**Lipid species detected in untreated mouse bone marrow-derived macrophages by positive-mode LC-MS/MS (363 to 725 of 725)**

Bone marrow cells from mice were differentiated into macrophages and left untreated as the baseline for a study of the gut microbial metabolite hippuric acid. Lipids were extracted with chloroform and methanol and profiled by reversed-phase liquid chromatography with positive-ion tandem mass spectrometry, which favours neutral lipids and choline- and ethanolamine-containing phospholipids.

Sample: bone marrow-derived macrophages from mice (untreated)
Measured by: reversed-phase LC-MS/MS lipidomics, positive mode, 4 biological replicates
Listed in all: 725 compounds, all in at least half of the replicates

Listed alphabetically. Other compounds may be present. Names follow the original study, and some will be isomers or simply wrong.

PE 22:4_20:4
PE 22:5_20:4
PE O-16:0_20:1
PE O-16:0_20:4
PE O-16:1_20:3
PE O-16:1_20:4
PE O-16:1_22:1
PE O-16:1_22:4 or PE P-16:0_22:4
PE O-16:1_22:6
PE O-18:0_16:0
PE O-18:0_20:3
PE O-18:0_20:4
PE O-18:0_22:3
PE O-18:0_22:4
PE O-18:0_22:5
PE O-18:0_22:6
PE O-18:1_18:1
PE O-18:1_18:2
PE O-18:1_20:2 or PE P-18:0_20:2
PE O-18:1_20:4
PE O-18:1_22:3
PE O-18:1_22:4
PE O-18:1_22:5
PE O-18:1_22:6
PE O-18:2_20:1
PE O-18:2_22:4
PE O-18:2_24:2
PE O-20:2_22:5
PE P-12:0_20:4
PE P-14:0_20:4
PE P-14:0_22:6
PE P-16:0_16:0
PE P-16:0_18:1
PE P-16:0_18:2 or PE O-16:1_18:2
PE P-16:0_19:1
PE P-16:0_20:0
PE P-16:0_20:3
PE P-16:0_20:4
PE P-16:0_20:5
PE P-16:0_22:5 or PE O-16:1_22:5
PE P-16:1_20:4
PE P-18:0_20:0
PE P-18:0_20:4
PE P-18:0_21:1
PE P-18:0_22:1
PE P-18:0_22:5
PE P-18:0_24:1
PE P-18:1_15:0
PE P-18:1_18:1
PE P-18:1_20:4
PE P-18:1_22:2
PE P-18:1_22:3
PE P-18:1_22:5
PE P-18:1_22:6
PE P-18:2_20:4
PE P-18:2_22:6
PE P-20:0_20:4
PE P-20:0_22:4
PE P-20:0_22:5
PE P-20:0_22:6
PE P-20:1_22:4
PG 20:3_22:4
PG 22:3_22:4
PS 16:0_14:0
PS 16:0_16:0
PS 16:0_18:1
PS 16:0_18:2
PS 16:0_20:3
PS 16:0_20:4
PS 16:0_22:4
PS 16:0_22:5
PS 16:0_22:6
PS 17:0_18:1
PS 17:0_18:2
PS 17:0_20:4
PS 17:0_22:5
PS 17:0_22:6
PS 18:0_16:0
PS 18:0_18:1
PS 18:0_18:2
PS 18:0_20:1
PS 18:0_20:2
PS 18:0_20:3
PS 18:0_20:4
PS 18:0_22:2
PS 18:0_22:3
PS 18:0_22:4
PS 18:0_22:5
PS 18:0_22:6
PS 18:1_18:1
PS 18:1_18:2
PS 18:1_22:0
PS 18:1_22:4
PS 18:1_22:5
PS 18:1_22:6
PS 18:1_24:0
PS 18:1_24:1
PS 20:0_22:5
PS 22:0_20:4
PS 22:4_22:4
PS O-18:0_20:4
PS O-18:1_22:5
SM 17:1;O2/18:1
SM 18:0;O3/16:1
SM 18:1;O2/13:0
SM 18:1;O2/19:0
SM 18:1;O2/21:0
SM 18:1;O2/21:1
SM 18:1;O2/22:0
SM 18:1;O2/22:1
SM 18:1;O2/24:0
SM 18:1;O2/24:1
SM 18:1;O2/24:2
SM 18:1;O2/24:3
SM 18:1;O3/16:1
SM 19:1;O2/22:0
SM 19:1;O2/24:3
SM 20:0;O2/18:1
SM 20:0;O2/20:0
SM 20:1;O2/16:0
SM 20:1;O2/18:1
SM 30:1;O2
SM 31:1;O2
SM 32:0;O2
SM 32:1;O2
SM 32:1;O3
SM 32:2;O2
SM 33:0;O2
SM 33:1;O2
SM 33:2;O2
SM 33:2;O3
SM 34:0;O2
SM 34:0;O3
SM 34:1;O2
SM 34:1;O3
SM 34:2;O2
SM 34:2;O3
SM 34:3;O2
SM 34:4;O2
SM 35:0;O2
SM 35:1;O2
SM 35:2;O3
SM 35:4;O2
SM 36:0;O2
SM 36:2;O2
SM 36:3;O2
SM 37:1;O2
SM 37:2;O2
SM 38:0;O2
SM 38:2;O2
SM 38:3;O3
SM 39:0;O2
SM 39:1;O2
SM 39:2;O2
SM 39:4;O2
SM 39:4;O3
SM 40:1;O2
SM 40:1;O3
SM 40:2;O2
SM 40:3;O2
SM 40:4;O2
SM 40:4;O3
SM 41:0;O2
SM 41:1;O2
SM 41:2;O2
SM 41:3;O2
SM 41:4;O2
SM 42:0;O2
SM 42:1;O2
SM 42:1;O3
SM 42:2;O2
SM 42:4;O3
SM 43:1;O2
SM 43:2;O2
SM 43:3;O2
SM 44:0;O2
SM 44:1;O2
SM 44:2;O2
SM 44:3;O2
SM 44:4;O2
TG 12:0_14:0_14:0
TG 14:0_17:1_20:4
TG 14:0_17:1_22:5
TG 14:0_20:3_22:6
TG 15:0_14:0_14:0
TG 15:0_14:0_16:0
TG 15:0_14:0_18:1
TG 15:0_16:0_16:0
TG 15:0_16:0_18:1
TG 15:0_16:0_20:3
TG 15:0_16:0_20:4
TG 15:0_16:0_22:6
TG 15:0_18:1_18:2
TG 15:0_18:1_20:4
TG 15:0_18:1_22:5
TG 16:0_12:0_14:0
TG 16:0_12:0_18:1
TG 16:0_12:0_18:2
TG 16:0_12:0_20:4
TG 16:0_13:0_22:4
TG 16:0_14:0_14:0
TG 16:0_14:0_16:0
TG 16:0_14:0_17:0
TG 16:0_14:0_18:1
TG 16:0_14:0_20:3
TG 16:0_14:0_20:4
TG 16:0_14:0_22:6
TG 16:0_14:1_18:1
TG 16:0_14:1_20:4
TG 16:0_14:1_22:6
TG 16:0_14:2_16:0
TG 16:0_14:2_18:1
TG 16:0_16:0_16:0
TG 16:0_16:0_17:0
TG 16:0_16:0_18:1
TG 16:0_16:0_18:2
TG 16:0_16:0_20:3
TG 16:0_16:0_20:4
TG 16:0_16:0_20:5
TG 16:0_16:0_22:4
TG 16:0_16:0_22:5
TG 16:0_16:0_22:6
TG 16:0_17:0_18:1
TG 16:0_17:0_20:3
TG 16:0_17:0_22:6
TG 16:0_17:1_18:1
TG 16:0_17:1_22:6
TG 16:0_18:1_18:1
TG 16:0_18:1_18:3
TG 16:0_18:1_20:3
TG 16:0_18:1_20:4
TG 16:0_18:1_22:4
TG 16:0_18:1_22:5
TG 16:0_18:1_22:6
TG 16:0_18:1_24:0
TG 16:0_18:1_24:1
TG 16:0_18:2_18:2
TG 16:0_20:3_22:6
TG 16:0_20:4_20:4
TG 16:0_20:4_22:4
TG 16:0_20:4_22:6
TG 16:0_20:4_24:1
TG 16:0_22:4_22:6
TG 16:0_22:4_24:1
TG 16:1_14:0_20:4
TG 16:1_14:0_22:5
TG 16:1_16:1_18:1
TG 16:1_18:1_18:1
TG 16:1_18:1_18:2
TG 16:1_18:1_22:4
TG 16:1_18:1_22:5
TG 16:1_18:2_18:2
TG 16:1_18:2_22:6
TG 17:0_18:1_18:1
TG 17:0_18:1_20:3
TG 17:0_18:1_20:4
TG 17:0_18:1_22:3
TG 18:0_15:0_16:0
TG 18:0_16:0_16:0
TG 18:0_16:0_17:0
TG 18:0_16:0_18:0
TG 18:0_16:0_18:1
TG 18:0_16:0_19:0
TG 18:0_16:0_20:0
TG 18:0_16:0_20:3
TG 18:0_16:0_20:4
TG 18:0_16:0_22:4
TG 18:0_16:0_22:5
TG 18:0_16:0_22:6
TG 18:0_17:0_20:4
TG 18:0_17:0_22:4
TG 18:0_17:0_22:6
TG 18:0_17:1_22:6
TG 18:0_18:0_18:1
TG 18:0_18:0_20:3
TG 18:0_18:0_20:4
TG 18:0_18:0_22:4
TG 18:0_18:0_22:5
TG 18:0_18:0_22:6
TG 18:0_18:1_18:1
TG 18:0_18:1_20:0
TG 18:0_18:1_20:3
TG 18:0_18:1_20:4
TG 18:0_18:1_22:3
TG 18:0_18:1_22:4
TG 18:0_18:1_22:5
TG 18:0_18:1_22:6
TG 18:0_20:0_20:4
TG 18:0_20:3_20:4
TG 18:0_20:3_22:6
TG 18:0_20:4_22:4
TG 18:0_20:4_22:6
TG 18:0_22:3_22:4
TG 18:0_22:4_22:4
TG 18:0_22:4_22:5
TG 18:0_22:4_22:6
TG 18:0_22:5_22:5
TG 18:0_22:5_22:6
TG 18:1_14:0_20:4
TG 18:1_14:0_22:6
TG 18:1_14:1_22:6
TG 18:1_17:1_18:1
TG 18:1_17:1_18:2
TG 18:1_17:1_20:3
TG 18:1_17:1_22:5
TG 18:1_17:1_22:6
TG 18:1_18:1_18:1
TG 18:1_18:1_18:2
TG 18:1_18:1_20:3
TG 18:1_18:1_22:5
TG 18:1_18:1_22:6
TG 18:1_18:1_24:0
TG 18:1_18:1_24:1
TG 18:1_18:2_18:2
TG 18:1_18:2_18:3
TG 18:1_18:2_22:1
TG 18:1_20:3_20:4
TG 18:1_20:3_22:4
TG 18:1_20:4_20:4
TG 18:1_20:4_22:4
TG 18:1_20:4_22:5
TG 18:1_20:4_22:6
TG 18:1_22:4_22:4
TG 18:1_22:4_22:5
TG 18:1_22:4_22:6
TG 18:1_22:5_22:5
TG 18:1_22:5_22:6
TG 18:1_22:6_24:1
TG 18:1e_16:0_16:0
TG 18:1e_16:0_18:1
TG 18:1e_16:0_20:4
TG 18:2_18:2_18:2
TG 18:2_18:2_22:6
TG 19:1_16:0_18:0
TG 19:1_18:0_18:1
TG 19:1_18:1_20:4
TG 20:0_18:1_22:4
TG 20:0_22:4_22:4
TG 20:1_18:1_18:1
TG 20:3_18:2_20:3
TG 22:4_20:4_22:4
TG 22:4_20:4_22:5
TG O-16:0_16:0_20:4
TG O-16:0_16:0_22:4
TG O-16:0_16:0_22:6
TG O-16:0_18:0_20:4
TG O-16:0_18:0_22:4
TG O-16:0_18:0_22:5
TG O-16:0_18:1_22:6
TG O-16:0_20:4_22:4
TG O-16:0_22:4_22:4
TG O-16:0_22:4_22:5
TG O-16:0_22:4_22:6
TG O-18:0_18:1_22:5
TG O-18:0_22:4_22:4
TG O-18:0_22:4_22:5
TG O-18:1_16:0_22:4
TG O-18:1_16:0_22:5
TG O-18:1_18:1_22:4
TG O-18:1_20:4_20:4
TG O-18:2_20:4_20:4
TG O-20:0_16:0_22:4
TG O-20:0_16:0_22:5